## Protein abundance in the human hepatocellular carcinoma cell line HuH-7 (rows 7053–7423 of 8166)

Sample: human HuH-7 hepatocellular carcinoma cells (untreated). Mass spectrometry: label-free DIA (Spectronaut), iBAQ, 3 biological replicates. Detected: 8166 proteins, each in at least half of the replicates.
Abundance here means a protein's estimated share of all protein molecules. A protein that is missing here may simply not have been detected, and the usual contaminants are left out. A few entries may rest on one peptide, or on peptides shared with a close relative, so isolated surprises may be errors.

Symbol	Protein	Abundance (ppm)	Detected in
PATJ	InaD-like protein	0.73	3/3
INA	Alpha-internexin	0.73	3/3
FUT11	GDP-fucose protein O-fucosyltransferase 4	0.73	2/3
SIAE	Sialate O-acetylesterase	0.73	3/3
ARSK	Arylsulfatase K	0.73	3/3
ETFRF1	Electron transfer flavoprotein regulatory factor 1	0.73	2/3
DXO	Decapping and exoribonuclease protein	0.73	3/3
SLC25A26	Mitochondrial S-adenosylmethionine carrier protein	0.73	3/3
RNF141	RING finger protein 141	0.73	3/3
SNX14	Sorting nexin-14	0.73	3/3
TTC12	Tetratricopeptide repeat protein 12	0.73	3/3
OGFRL1	Opioid growth factor receptor-like protein 1	0.73	3/3
IFIT5	Interferon-induced protein with tetratricopeptide repeats 5	0.73	3/3
CCDC14	Coiled-coil domain-containing protein 14	0.73	3/3
PTPRG	Receptor-type tyrosine-protein phosphatase gamma	0.73	3/3
LRRK2	Leucine-rich repeat serine/threonine-protein kinase 2	0.73	3/3
TMEM9B	Transmembrane protein 9B	0.72	2/3
MXRA7	Matrix-remodeling-associated protein 7	0.72	3/3
TEFM	Transcription elongation factor, mitochondrial	0.72	3/3
GPSM1	G-protein-signaling modulator 1	0.72	3/3
SEMA6B	Semaphorin-6B	0.72	3/3
F7	Coagulation factor VII	0.72	3/3
SREK1IP1	Protein SREK1IP1	0.72	2/3
NAT9	Alpha/beta-tubulin-N-acetyltransferase 9	0.72	3/3
MX1	Interferon-induced GTP-binding protein Mx1	0.72	2/3
ARNT	Aryl hydrocarbon receptor nuclear translocator	0.72	3/3
TTF2	Transcription termination factor 2	0.72	3/3
USP33	Ubiquitin carboxyl-terminal hydrolase 33	0.72	3/3
STARD9	StAR-related lipid transfer protein 9	0.72	3/3
GEN1	Flap endonuclease GEN homolog 1	0.72	3/3
XPO6	Exportin-6	0.71	3/3
KLF5	Krueppel-like factor 5	0.71	2/3
PTPN14	Tyrosine-protein phosphatase non-receptor type 14	0.71	3/3
TFDP1	Transcription factor Dp-1	0.71	3/3
FOXJ3	Forkhead box protein J3	0.71	3/3
ZFYVE1	Zinc finger FYVE domain-containing protein 1	0.71	3/3
KANSL1	KAT8 regulatory NSL complex subunit 1	0.71	3/3
PRSS48	Serine protease 48	0.71	2/3
DENND5A	DENN domain-containing protein 5A	0.71	3/3
LPCAT4	Lysophospholipid acyltransferase LPCAT4	0.71	3/3
CENPE	Centromere-associated protein E	0.71	3/3
DDHD1	Phospholipase DDHD1	0.71	3/3
RIGI	Antiviral innate immune response receptor RIG-I	0.7	3/3
CLASRP	CLK4-associating serine/arginine rich protein	0.7	3/3
ICOSLG	ICOS ligand	0.7	3/3
FAM117B	Protein FAM117B	0.7	3/3
ZNF556	Zinc finger protein 556	0.7	3/3
ZNF22	Zinc finger protein 22	0.7	3/3
FER	Tyrosine-protein kinase Fer	0.7	3/3
WWOX	WW domain-containing oxidoreductase	0.7	3/3
SPRYD3	SPRY domain-containing protein 3	0.7	3/3
AGMO	Alkylglycerol monooxygenase	0.69	3/3
ZNF318	Zinc finger protein 318	0.69	3/3
SLC39A6	Zinc transporter ZIP6	0.69	3/3
OSBPL1A	Oxysterol-binding protein-related protein 1	0.69	3/3
KBTBD7	Kelch repeat and BTB domain-containing protein 7	0.69	3/3
DUSP6	Dual specificity protein phosphatase 6	0.69	3/3
C12orf57	Protein C10	0.69	2/3
SETDB1	Histone-lysine N-methyltransferase SETDB1	0.69	3/3
TARBP1	tRNA (guanosine(18)-2'-O)-methyltransferase TARBP1	0.69	3/3
RB1CC1	RB1-inducible coiled-coil protein 1	0.69	3/3
UBE2J2	Ubiquitin-conjugating enzyme E2 J2	0.69	3/3
MARVELD2	MARVEL domain-containing protein 2	0.69	3/3
PKMYT1	Membrane-associated tyrosine- and threonine-specific cdc2-inhibitory kinase	0.69	3/3
BNC2	Zinc finger protein basonuclin-2	0.69	3/3
MYO5C	Unconventional myosin-Vc	0.68	2/3
BAK1	Bcl-2 homologous antagonist/killer	0.68	2/3
PLXNB1	Plexin-B1	0.68	3/3
MAML1	Mastermind-like protein 1	0.68	3/3
C1orf159	Uncharacterized protein C1orf159	0.68	3/3
RUSC1	AP-4 complex accessory subunit RUSC1	0.68	3/3
INHBE	Inhibin beta E chain	0.67	2/3
BRCA1	Breast cancer type 1 susceptibility protein	0.67	3/3
PEX10	Peroxisome biogenesis factor 10	0.67	3/3
ZDHHC12	Palmitoyltransferase ZDHHC12	0.67	3/3
KLHL42	Kelch-like protein 42	0.67	3/3
CENPO	Centromere protein O	0.67	3/3
MAP3K3	Mitogen-activated protein kinase kinase kinase 3	0.67	3/3
SECISBP2L	Selenocysteine insertion sequence-binding protein 2-like	0.67	3/3
CHM	Rab proteins geranylgeranyltransferase component A 1	0.66	2/3
SDHAF1	Succinate dehydrogenase assembly factor 1, mitochondrial	0.66	3/3
ELAC1	Zinc phosphodiesterase ELAC protein 1	0.66	3/3
PAOX	Peroxisomal N(1)-acetyl-spermine/spermidine oxidase	0.66	3/3
TEX15	Testis-expressed protein 15	0.66	3/3
BACH1	Transcription regulator protein BACH1	0.66	3/3
SLC9A1	Sodium/hydrogen exchanger 1	0.66	3/3
KLHL11	Kelch-like protein 11	0.66	3/3
LRRC28	Leucine-rich repeat-containing protein 28	0.66	3/3
RAD54L2	Helicase ARIP4	0.66	3/3
CAMK4	Calcium/calmodulin-dependent protein kinase type IV	0.66	3/3
ZNF595	Zinc finger protein 595	0.66	3/3
RAD54B	DNA repair and recombination protein RAD54B	0.65	3/3
DPH7	Diphthine methyltransferase	0.65	3/3
SLC49A4	Solute carrier family 49 member 4	0.65	2/3
HEXIM2	Protein HEXIM2	0.65	3/3
SP8	Transcription factor Sp8	0.65	3/3
PKIB	cAMP-dependent protein kinase inhibitor beta	0.65	2/3
HES1	Transcription factor HES-1	0.65	3/3
POLE2	DNA polymerase epsilon subunit 2	0.65	3/3
MADD	MAP kinase-activating death domain protein	0.65	3/3
GFOD2	Glucose-fructose oxidoreductase domain-containing protein 2	0.65	3/3
CD274	Programmed cell death 1 ligand 1	0.65	3/3
BARD1	BRCA1-associated RING domain protein 1	0.64	3/3
MPP7	MAGUK p55 subfamily member 7	0.64	2/3
PLCH1	1-phosphatidylinositol 4,5-bisphosphate phosphodiesterase eta-1	0.64	2/3
FGD5	FYVE, RhoGEF and PH domain-containing protein 5	0.64	3/3
ANKRD16	Ankyrin repeat domain-containing protein 16	0.64	3/3
CYREN	Cell cycle regulator of non-homologous end joining	0.64	3/3
OAF	Out at first protein homolog	0.64	3/3
ASXL2	Putative Polycomb group protein ASXL2	0.63	3/3
GID4	Glucose-induced degradation protein 4 homolog	0.63	3/3
CHFR	E3 ubiquitin-protein ligase CHFR	0.63	3/3
ZNF124	Zinc finger protein 124	0.63	3/3
ARHGEF26	Rho guanine nucleotide exchange factor 26	0.63	3/3
FBXL8	F-box/LRR-repeat protein 8	0.63	3/3
FBXO5	F-box only protein 5	0.63	3/3
TRMT61B	tRNA (adenine(58)-N(1))-methyltransferase, mitochondrial	0.63	3/3
NEGR1	Neuronal growth regulator 1	0.63	3/3
ZDHHC18	Palmitoyltransferase ZDHHC18	0.63	3/3
CCDC28A	Coiled-coil domain-containing protein 28A	0.63	3/3
RETREG2	Reticulophagy regulator 2	0.63	3/3
CTNNA2	Catenin alpha-2	0.63	3/3
ITPRIP	Inositol 1,4,5-trisphosphate receptor-interacting protein	0.63	3/3
CDCA7L	Cell division cycle-associated 7-like protein	0.63	3/3
PRKAR1B	cAMP-dependent protein kinase type I-beta regulatory subunit	0.62	3/3
FAM76A	Protein FAM76A	0.62	3/3
RAPGEF6	Rap guanine nucleotide exchange factor 6	0.62	3/3
KSR1	Kinase suppressor of Ras 1	0.62	3/3
LRG1	Leucine-rich alpha-2-glycoprotein	0.62	3/3
NGRN	Neugrin	0.62	3/3
ZEB2	Zinc finger E-box-binding homeobox 2	0.62	3/3
ZBTB21	Zinc finger and BTB domain-containing protein 21	0.62	3/3
GMEB1	Glucocorticoid modulatory element-binding protein 1	0.62	3/3
PLXNA3	Plexin-A3	0.62	3/3
PMS2P11	Putative postmeiotic segregation increased 2-like protein 11	0.62	3/3
PANX1	Pannexin-1	0.62	3/3
EPM2A	Laforin, isoform 9	0.62	3/3
KPTN	KICSTOR complex protein kaptin	0.62	3/3
HERC2	E3 ubiquitin-protein ligase HERC2	0.61	3/3
DCUN1D3	DCN1-like protein 3	0.61	3/3
CNNM1	Metal transporter CNNM1	0.61	3/3
PYCARD	Apoptosis-associated speck-like protein containing a CARD	0.61	3/3
ATN1	Atrophin-1	0.61	3/3
ALKBH8	tRNA (carboxymethyluridine(34)-5-O)-methyltransferase ALKBH8	0.61	3/3
BRIP1	Fanconi anemia group J protein	0.61	3/3
MYO19	Unconventional myosin-XIX	0.61	3/3
ZNF574	Zinc finger protein 574	0.61	3/3
SYTL5	Synaptotagmin-like protein 5	0.61	3/3
SSX2IP	Afadin- and alpha-actinin-binding protein	0.6	3/3
AMMECR1L	AMMECR1-like protein	0.6	3/3
COQ4	Ubiquinone biosynthesis protein COQ4 homolog, mitochondrial	0.6	2/3
NBR1	Next to BRCA1 gene 1 protein	0.6	3/3
NHS	Actin remodeling regulator NHS	0.6	2/3
ABRAXAS1	BRCA1-A complex subunit Abraxas 1	0.6	3/3
YAF2	YY1-associated factor 2	0.6	3/3
MPV17	Mitochondrial inner membrane protein Mpv17	0.6	2/3
MUC19	Mucin-19	0.6	3/3
GARRE1	Granule associated Rac and RHOG effector protein 1	0.6	3/3
JAKMIP2	Janus kinase and microtubule-interacting protein 2	0.6	3/3
RTN1	Reticulon-1	0.6	3/3
SLC6A11	Sodium- and chloride-dependent GABA transporter 3	0.6	3/3
TRAPPC9	Trafficking protein particle complex subunit 9	0.59	3/3
AP4E1	AP-4 complex subunit epsilon-1	0.59	3/3
ANXA9	Annexin A9	0.59	2/3
PAN2	PAN2-PAN3 deadenylation complex catalytic subunit PAN2	0.59	3/3
RXYLT1	Ribitol-5-phosphate xylosyltransferase 1	0.59	3/3
AGAP1	Arf-GAP with GTPase, ANK repeat and PH domain-containing protein 1	0.59	3/3
VNN1	Pantetheinase	0.59	3/3
EXTL3	Exostosin-like 3	0.58	3/3
RBM41	RNA-binding protein 41	0.58	3/3
CCDC88C	Protein Daple	0.58	3/3
GCNT4	Beta-1,3-galactosyl-O-glycosyl-glycoprotein beta-1,6-N-acetylglucosaminyltransferase 4	0.58	2/3
GPC4	Glypican-4	0.58	3/3
ANKRD30B	Ankyrin repeat domain-containing protein 30B	0.58	2/3
ZNF106	Zinc finger protein 106	0.58	3/3
CHD3	Chromodomain-helicase-DNA-binding protein 3	0.58	3/3
C1RL	Complement C1r subcomponent-like protein	0.57	3/3
NAB1	NGFI-A-binding protein 1	0.57	3/3
ZNF581	Zinc finger protein 581	0.57	3/3
SRD5A3	Polyprenal reductase	0.57	2/3
ABCC1	Multidrug resistance-associated protein 1	0.57	3/3
PGK2	Phosphoglycerate kinase 2	0.57	2/3
CLK2	Dual specificity protein kinase CLK2	0.57	3/3
ZNF644	Zinc finger protein 644	0.57	3/3
ACBD7	Acyl-CoA-binding domain-containing protein 7	0.57	3/3
CITED2	Cbp/p300-interacting transactivator 2	0.57	3/3
CRLS1	Cardiolipin synthase (CMP-forming)	0.57	3/3
IFIH1	Interferon-induced helicase C domain-containing protein 1	0.57	3/3
PABPC5	Polyadenylate-binding protein 5	0.56	3/3
RNF123	E3 ubiquitin-protein ligase RNF123	0.56	3/3
TMEM242	Transmembrane protein 242	0.56	3/3
ARSD	Arylsulfatase D	0.56	3/3
JADE1	Protein Jade-1	0.56	3/3
CTCFL	Transcriptional repressor CTCFL	0.56	2/3
CDC25B	M-phase inducer phosphatase 2	0.56	3/3
TJP3	Tight junction protein ZO-3	0.56	3/3
F3	Tissue factor	0.56	3/3
ANKRD27	Ankyrin repeat domain-containing protein 27	0.56	3/3
FILIP1	Filamin-A-interacting protein 1	0.56	3/3
ZMYND19	Zinc finger MYND domain-containing protein 19	0.56	3/3
BDH1	D-beta-hydroxybutyrate dehydrogenase, mitochondrial	0.56	2/3
CUEDC1	CUE domain-containing protein 1	0.56	3/3
EXO1	Exonuclease 1	0.56	3/3
RAB39B	Ras-related protein Rab-39B	0.55	2/3
RGS3	Regulator of G-protein signaling 3	0.55	3/3
DMXL1	DmX-like protein 1	0.55	3/3
S1PR3	Sphingosine 1-phosphate receptor 3	0.55	2/3
DOLPP1	Dolichyldiphosphatase 1	0.55	3/3
FKBPL	FK506-binding protein-like	0.55	3/3
CNOT6	CCR4-NOT transcription complex subunit 6	0.55	3/3
AHDC1	Transcription factor Gibbin	0.55	3/3
CHSY1	Chondroitin sulfate synthase 1	0.55	3/3
RMDN2	Regulator of microtubule dynamics protein 2	0.55	3/3
ZNF460	Zinc finger protein 460	0.54	3/3
RNF4	E3 ubiquitin-protein ligase RNF4	0.54	3/3
TRIM38	E3 ubiquitin-protein ligase TRIM38	0.54	3/3
SNAPC2	snRNA-activating protein complex subunit 2	0.54	3/3
ZFYVE27	Protrudin	0.54	3/3
ITGB1BP1	Integrin beta-1-binding protein 1	0.54	2/3
MTRF1L	Peptide chain release factor 1-like, mitochondrial	0.54	3/3
TTYH3	Protein tweety homolog 3	0.54	3/3
CSNK1G2	Casein kinase I isoform gamma-2	0.54	3/3
HMBOX1	Homeobox-containing protein 1	0.54	3/3
ABCA13	ATP-binding cassette sub-family A member 13	0.54	3/3
UVSSA	UV-stimulated scaffold protein A	0.54	3/3
ALG6	Dolichyl pyrophosphate Man9GlcNAc2 alpha-1,3-glucosyltransferase	0.54	3/3
MCM8	DNA helicase MCM8	0.54	3/3
DEPDC1B	DEP domain-containing protein 1B	0.54	3/3
COL6A5	Collagen alpha-5(VI) chain	0.54	3/3
ARMC9	LisH domain-containing protein ARMC9	0.54	3/3
ZNF724	Zinc finger protein 724	0.54	3/3
DGKK	Diacylglycerol kinase kappa	0.53	3/3
BRPF1	Peregrin	0.53	3/3
MTMR9	Myotubularin-related protein 9	0.53	3/3
ALG14	UDP-N-acetylglucosamine transferase subunit ALG14	0.53	2/3
RALGAPA2	Ral GTPase-activating protein subunit alpha-2	0.53	3/3
CENPN	Centromere protein N	0.53	3/3
WWC1	Protein KIBRA	0.53	3/3
DCBLD2	Discoidin, CUB and LCCL domain-containing protein 2	0.53	3/3
SYT1	Synaptotagmin-1	0.53	3/3
MAP4K2	Mitogen-activated protein kinase kinase kinase kinase 2	0.53	3/3
SEMA4B	Semaphorin-4B	0.53	3/3
ABCG2	Broad substrate specificity ATP-binding cassette transporter ABCG2	0.53	3/3
GTPBP2	GTP-binding protein 2	0.52	3/3
ZBTB33	Transcriptional regulator Kaiso	0.52	3/3
GPN2	GPN-loop GTPase 2	0.52	2/3
SHC2	SHC-transforming protein 2	0.52	3/3
ENOSF1	Mitochondrial enolase superfamily member 1	0.52	3/3
ZCCHC13	Zinc finger CCHC domain-containing protein 13	0.52	3/3
Q6ZSV7	Putative uncharacterized protein FLJ45177	0.52	3/3
TAP2	Antigen peptide transporter 2	0.52	3/3
GPR180	Integral membrane protein GPR180	0.52	3/3
CLK1	Dual specificity protein kinase CLK1	0.52	3/3
CDKN1C	Cyclin-dependent kinase inhibitor 1C	0.52	2/3
LIMCH1	LIM and calponin homology domains-containing protein 1	0.51	3/3
SLC39A9	Zinc transporter ZIP9	0.51	3/3
NSMAF	Protein FAN	0.51	3/3
ARHGEF39	Rho guanine nucleotide exchange factor 39	0.51	3/3
NEK1	Serine/threonine-protein kinase Nek1	0.51	3/3
CLIC6	Chloride intracellular channel protein 6	0.51	3/3
TANGO6	Transport and Golgi organization protein 6 homolog	0.51	3/3
LRRC8D	Volume-regulated anion channel subunit LRRC8D	0.51	3/3
PCSK9	Proprotein convertase subtilisin/kexin type 9	0.51	3/3
SPRY2	Protein sprouty homolog 2	0.51	3/3
SGO2	Shugoshin 2	0.51	3/3
ANGEL2	Protein angel homolog 2	0.51	3/3
C2CD2	C2 domain-containing protein 2	0.5	3/3
ATAD3C	ATPase family AAA domain-containing protein 3C	0.5	3/3
LGSN	Lengsin	0.5	3/3
FSD1	Fibronectin type III and SPRY domain-containing protein 1	0.5	2/3
TRIM65	E3 ubiquitin-protein ligase TRIM65	0.5	3/3
ZNF407	Zinc finger protein 407	0.5	2/3
PLCG2	1-phosphatidylinositol 4,5-bisphosphate phosphodiesterase gamma-2	0.5	3/3
BOK	Bcl-2-related ovarian killer protein	0.5	2/3
PSMA8	Proteasome subunit alpha-type 8	0.5	3/3
PRAG1	Inactive tyrosine-protein kinase PRAG1	0.5	3/3
KIF7	Kinesin-like protein KIF7	0.49	3/3
SLC41A3	Solute carrier family 41 member 3	0.49	2/3
RSAD1	Radical S-adenosyl methionine domain-containing protein 1, mitochondrial	0.49	3/3
TANGO2	Transport and Golgi organization protein 2 homolog	0.49	2/3
GON4L	GON-4-like protein	0.49	3/3
LOXL4	Lysyl oxidase homolog 4	0.49	3/3
PRG4	Proteoglycan 4	0.49	3/3
SNRK	SNF-related serine/threonine-protein kinase	0.49	3/3
FGFRL1	Fibroblast growth factor receptor-like 1	0.49	3/3
DYNLT2B	Dynein light chain Tctex-type protein 2B	0.49	2/3
LMBRD2	G-protein coupled receptor-associated protein LMBRD2	0.49	3/3
PCDHB3	Protocadherin beta-3	0.49	3/3
C2CD2L	Phospholipid transfer protein C2CD2L	0.49	3/3
TECPR2	Tectonin beta-propeller repeat-containing protein 2	0.49	3/3
IGFBP3	Insulin-like growth factor-binding protein 3	0.49	3/3
HERPUD2	Homocysteine-responsive endoplasmic reticulum-resident ubiquitin-like domain member 2 protein	0.49	3/3
MSH5	MutS protein homolog 5	0.48	3/3
SIPA1L1	Signal-induced proliferation-associated 1-like protein 1	0.48	3/3
GNAZ	Guanine nucleotide-binding protein G(z) subunit alpha	0.48	2/3
PLEKHA2	Pleckstrin homology domain-containing family A member 2	0.48	2/3
APOBEC3B	DNA dC->dU-editing enzyme APOBEC-3B	0.48	3/3
KLHL21	Kelch-like protein 21	0.48	3/3
ANKRD50	Ankyrin repeat domain-containing protein 50	0.48	3/3
ETV3	ETS translocation variant 3	0.48	3/3
TTC7A	Tetratricopeptide repeat protein 7A	0.48	3/3
ARR3	Arrestin-C	0.48	3/3
ADGRA3	Adhesion G protein-coupled receptor A3	0.48	3/3
INPP5D	Phosphatidylinositol 3,4,5-trisphosphate 5-phosphatase 1	0.48	2/3
NR2C1	Nuclear receptor subfamily 2 group C member 1	0.48	3/3
ITFG2	KICSTOR complex protein ITFG2	0.48	3/3
ZNF629	Zinc finger protein 629	0.48	3/3
ACSF3	Malonate--CoA ligase ACSF3, mitochondrial	0.48	3/3
ETV6	Transcription factor ETV6	0.48	3/3
N4BP1	NEDD4-binding protein 1	0.48	3/3
TTC21B	Tetratricopeptide repeat protein 21B	0.48	3/3
ZMYM1	Zinc finger MYM-type protein 1	0.48	3/3
MOCS1	Molybdenum cofactor biosynthesis protein 1	0.48	3/3
USP6NL	USP6 N-terminal-like protein	0.48	3/3
WDFY2	WD repeat and FYVE domain-containing protein 2	0.47	3/3
UBN2	Ubinuclein-2	0.47	3/3
ADAMTSL4	ADAMTS-like protein 4	0.47	3/3
MEX3C	RNA-binding E3 ubiquitin-protein ligase MEX3C	0.47	3/3
BCORL1	BCL-6 corepressor-like protein 1	0.47	3/3
NAV3	Neuron navigator 3	0.47	3/3
NFIC	Nuclear factor 1 C-type	0.47	2/3
NEBL	Nebulette	0.47	3/3
XPR1	Solute carrier family 53 member 1	0.47	3/3
PLEKHM2	Pleckstrin homology domain-containing family M member 2	0.46	3/3
TRMT13	tRNA:m(4)X modification enzyme TRM13 homolog	0.46	3/3
TRDMT1	tRNA (cytosine(38)-C(5))-methyltransferase	0.46	3/3
MIGA1	Mitoguardin 1	0.46	3/3
KLF13	Krueppel-like factor 13	0.46	3/3
MEGF9	Multiple epidermal growth factor-like domains protein 9	0.46	3/3
SLC19A2	Thiamine transporter 1	0.46	3/3
LARP1B	La-related protein 1B	0.46	3/3
RBBP8	DNA endonuclease RBBP8	0.46	3/3
ZSCAN21	Zinc finger and SCAN domain-containing protein 21	0.46	3/3
SASH1	SAM and SH3 domain-containing protein 1	0.46	3/3
DENND5B	DENN domain-containing protein 5B	0.46	3/3
HSPB6	Heat shock protein beta-6	0.46	2/3
RIN2	Ras and Rab interactor 2	0.46	3/3
BTD	Biotinidase	0.46	2/3
CDK14	Cyclin-dependent kinase 14	0.45	3/3
SLC35A3	UDP-N-acetylglucosamine transporter	0.45	2/3
ZBTB11	Zinc finger and BTB domain-containing protein 11	0.45	3/3
HECTD4	Probable E3 ubiquitin-protein ligase HECTD4	0.45	3/3
TNRC6A	Trinucleotide repeat-containing gene 6A protein	0.45	3/3
HSPA12B	Heat shock 70 kDa protein 12B	0.45	3/3
CFH	Complement factor H	0.45	3/3
TOPORS	E3 ubiquitin-protein ligase Topors	0.45	2/3
TNRC18	Trinucleotide repeat-containing gene 18 protein	0.45	3/3
TBL1Y	F-box-like/WD repeat-containing protein TBL1Y	0.44	3/3
TRAF7	E3 ubiquitin-protein ligase TRAF7	0.44	3/3
DOCK8	Dedicator of cytokinesis protein 8	0.44	3/3
MIER2	Mesoderm induction early response protein 2	0.44	3/3
KIF13A	Kinesin-like protein KIF13A	0.44	3/3
PCDH9	Protocadherin-9	0.44	3/3
CERS1	Ceramide synthase 1	0.44	3/3
SMIM1	Small integral membrane protein 1	0.44	2/3
JCAD	Junctional cadherin 5-associated protein	0.44	3/3
DLG5	Disks large homolog 5	0.44	3/3
ASH1L	Histone-lysine N-methyltransferase ASH1L	0.44	3/3
CRPPA	D-ribitol-5-phosphate cytidylyltransferase	0.43	2/3
PPDPF	Pancreatic progenitor cell differentiation and proliferation factor	0.43	2/3
HDGFL3	Hepatoma-derived growth factor-related protein 3	0.43	2/3
AMBRA1	Activating molecule in BECN1-regulated autophagy protein 1	0.43	3/3
COL11A1	Collagen alpha-1(XI) chain	0.43	2/3
ARMC5	Armadillo repeat-containing protein 5	0.43	3/3
PLTP	Phospholipid transfer protein	0.43	3/3
DTWD2	tRNA-uridine aminocarboxypropyltransferase 2	0.43	3/3
RNF10	E3 ubiquitin-protein ligase RNF10	0.43	3/3
RC3H2	Roquin-2	0.43	3/3
ZNF564	Zinc finger protein 564	0.43	3/3
ALPL	Alkaline phosphatase, tissue-nonspecific isozyme	0.43	3/3
PRR14	Proline-rich protein 14	0.42	2/3